RNA helicase (RP11-529K1.3), Gallus gallus

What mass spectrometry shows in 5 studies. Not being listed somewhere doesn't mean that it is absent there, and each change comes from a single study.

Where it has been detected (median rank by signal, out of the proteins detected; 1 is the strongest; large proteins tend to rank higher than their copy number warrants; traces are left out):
chondrogenic micromass culture; no. 660 of 5900 (1 study)
DT40 cells; no. 720 of 6100 (1 study)
midbrain; no. 730 of 5800 (1 study)
bursa of Fabricius (Gallus gallus with Reticuloendotheliosis virus); no. 1300 of 5600 (1 study)

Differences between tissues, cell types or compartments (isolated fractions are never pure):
Gallus gallus embryo cells; migrasomes (trypsin) vs cell body: 1.4-fold lower (n=2)